small monomeric GTPase (RAB6A) in Macaca mulatta

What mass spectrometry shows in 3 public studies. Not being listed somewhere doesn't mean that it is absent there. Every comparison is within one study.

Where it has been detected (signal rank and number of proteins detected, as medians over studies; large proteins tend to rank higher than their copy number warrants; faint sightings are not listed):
superior temporal gyrus — no. 53 of 6000 (1 study)
frontal pole — no. 69 of 6000 (1 study)
hippocampus — no. 68 of 5800 (1 study)
pituitary gland — no. 83 of 7200 (1 study)
supramarginal gyrus — no. 92 of 6200 (1 study)
pancreas — no. 160 of 5300 (1 study)
thymus — no. 230 of 6800 (1 study)
cecum — no. 230 of 6500 (1 study)
spleen — no. 240 of 6400 (1 study)
adrenal gland — no. 270 of 7100 (1 study)
fallopian tube — no. 260 of 6400 (1 study)
ileocecum — no. 240 of 5300 (1 study)
duodenum — no. 260 of 5900 (1 study)
thyroid gland — no. 250 of 5000 (1 study)
carotid artery — no. 280 of 4500 (1 study)
uterus — no. 300 of 4800 (1 study)
aortic arch — no. 300 of 4800 (1 study)
hypothalamus — no. 340 of 6100 (1 study)
ovary — no. 410 of 4400 (1 study)
skin of back — no. 450 of 5300 (1 study)
liver — no. 460 of 4900 (1 study)
facial skin — no. 440 of 3400 (1 study)
heart — no. 540 of 3300 (1 study)
stomach — no. 820 of 6600 (1 study)
lung — no. 900 of 6200 (1 study)
femoral artery — no. 760 of 3500 (1 study)
kidney — no. 1000 of 5900 (1 study)
skeletal muscle — no. 610 of 2000 (1 study)
femoral vein — no. 810 of 3300 (1 study)
primary visual cortex — no. 620 of 1200 (1 study)
entorhinal cortex — no. 650 of 1300 (1 study)
dorsolateral prefrontal cortex — no. 760 of 1100 (1 study)

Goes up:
elderly (23-27 years) vs juvenile (3 years), in aortic arch of female rhesus macaques: 1.9-fold (n=4)
water-insoluble vs water-soluble fraction, young, in lens nucleus of female rhesus macaques: 7.2-fold (n=4)
water-insoluble vs water-soluble fraction, old, in lens nucleus of female rhesus macaques: 6.9-fold (n=4)